# Caytaxin (Atcay) in Mus musculus

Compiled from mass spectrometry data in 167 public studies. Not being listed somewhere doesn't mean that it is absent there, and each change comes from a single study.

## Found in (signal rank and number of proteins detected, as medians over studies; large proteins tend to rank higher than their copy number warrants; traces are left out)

cortex: no. 450 of 2500 (5 studies, 110 to 4400)
medial prefrontal cortex: no. 480 of 2400 (1 study)
midbrain: no. 870 of 5100 (1 study)
hypothalamus: no. 870 of 5000 (8 studies, middle half 790 to 1100)
primary neurons: no. 1400 of 9200 (1 study)
corpus callosum: no. 1200 of 5100 (2 studies)
mixed forebrain culture: no. 1000 of 3300 (1 study)
thalamus: no. 1700 of 8800 (1 study)
hippocampus: no. 1200 of 4200 (41 studies, middle half 1000 to 1600)
brain: no. 1300 of 5000 (43 studies, middle half 1000 to 1900)
frontal cortex: no. 1200 of 4200 (3 studies, 660 to 1600)
olfactory bulb: no. 1400 of 5200 (2 studies, 1100 to 1700)
cerebral cortex: no. 1400 of 4800 (14 studies, middle half 1100 to 1700)
Purkinje cells: no. 1100 of 2600 (1 study)
hippocampal CA pyramidal cell layer: no. 1300 of 3800 (1 study)
brainstem: no. 1500 of 5000 (2 studies, 1100 to 1900)
striatum: no. 1600 of 5100 (9 studies, middle half 1100 to 1600)
dentate gyrus: no. 1600 of 4700 (1 study)
spinal cord: no. 1400 of 3400 (4 studies, 1200 to 1900)
cortico-hippocampal neurons: no. 1400 of 3800 (1 study)
hippocampal neurons: no. 2000 of 7300 (2 studies, 1400 to 2700)
hippocampal graft (Homo sapiens with Mus musculus): no. 2200 of 7600 (1 study)
nucleus accumbens: no. 1000 of 1700 (4 studies, 1000 to 1100)
prefrontal cortex: no. 1900 of 5600 (4 studies, 940 to 2400)
cerebellum: no. 1700 of 4500 (10 studies, middle half 1400 to 1900)
medial forebrain bundle: no. 1000 of 1500 (1 study)
femur: no. 2200 of 6200 (1 study)
dentate gyrus granule cell layer: no. 1700 of 3700 (1 study)
cortical neurons: no. 2100 of 5500 (6 studies, 1700 to 3100)
cultured hippocampal neurons: no. 2000 of 4400 (1 study)
circle of Willis: no. 2200 of 4000 (1 study)
cortical neurons (Mus musculus with West Nile virus): no. 2500 of 4800 (1 study)
forebrain: no. 2500 of 4700 (2 studies, 560 to 4400)
retina: no. 2800 of 6100 (5 studies, 2100 to 3500)
glomerulus: no. 2900 of 6300 (1 study)
ventral tegmental area: no. 2300 of 3200 (1 study)
cortical cultures (Mus musculus with Human alphaherpesvirus 1): no. 2500 of 4100 (1 study)
forearm bone: no. 3400 of 6400 (1 study)
cortical cultures: no. 2800 of 4200 (1 study)
embryonic cerebral cortex: no. 3700 of 6200 (2 studies, 3200 to 4200)
kidney: no. 4300 of 8200 (2 studies, 3400 to 5200)
embryo head: no. 5100 of 7400 (1 study)

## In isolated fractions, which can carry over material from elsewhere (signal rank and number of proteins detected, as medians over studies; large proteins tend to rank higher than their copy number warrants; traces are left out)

cerebral cortex, synaptoneurosomes: no. 550 of 8600 (1 study)
striatum, synaptic membranes: no. 420 of 2400 (1 study)
hippocampus, cytosol: no. 990 of 7800 (1 study)
cerebral cortex, synaptosomes: no. 1000 of 8100 (1 study)
hippocampus, FACS-sorted mossy fiber synaptosomes: no. 600 of 2400 (1 study)
cortical neuron neurites, neurites: no. 960 of 4500 (1 study)
frontal cortex, synaptosomes: no. 770 of 2800 (1 study)
cerebral cortex, cytosol: no. 1400 of 8200 (1 study)
hippocampus, synaptosomes: no. 1300 of 6600 (2 studies)
cortical neuron soma, soma: no. 1500 of 5800 (1 study)
striatum, synaptosomes: no. 2000 of 7800 (1 study)

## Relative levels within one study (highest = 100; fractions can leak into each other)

brain 100, kidney 28, liver 20
brain 100, liver 28, kidney 19
brain 100
dorsal spinal cord 100, dorsal root ganglion 15

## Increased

brain of C57BL/6J mice; 4 weeks vs 1 week of age: 1.6× (n=9)
hippocampus of adult mice; type 2 diabetes (DMSO vehicle) vs healthy control: 3.6× (n=4)
neocortex lysate of CD-1 mice; E15.5 vs E14: 1.8× (n=3)

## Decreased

hippocampus of adult mice; trichostatin A vs DMSO vehicle, in type 2 diabetic mice: 3× (n=5)
primary hepatocytes isolated from liver of adult male C57BL/6NTac mice and 2D-cultured vs liver of adult male C57BL/6NTac mice; 24 h 2D culture of primary hepatocytes vs whole liver: quantified only in Liver (n=8)
YFP-high sorted Purkinje neurons of mice; Mfn2 knockout vs control, at 8 weeks: 2.2× (n=3)
synaptic membrane fraction from striatum of mice; glutamatergic neuron-specific Fbxo7 knockout vs wild type: 2.5× (n=3)

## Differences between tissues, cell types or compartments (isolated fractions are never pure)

Mus musculus; isolated brain endothelial cells vs full brain tissue: quantified only in Full brain (n=4)
Mus musculus; dorsal spinal cord vs dorsal root ganglia: 6.3× higher (n=6)
Mus musculus; kidney vs brain: 3.6× lower (n=2)
Mus musculus; kidney vs brain: 5.3× lower (n=2)
Mus musculus; liver vs brain: 5× lower (n=2)
Mus musculus; liver vs brain: 3.6× lower (n=2)

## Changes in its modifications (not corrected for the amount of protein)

S46+S54 phosphorylation (Q8BHE3): cortex of 4-6 week-old mice; TrkC D240A;D242A knock-in vs wild type: 1.4× lower (n=4)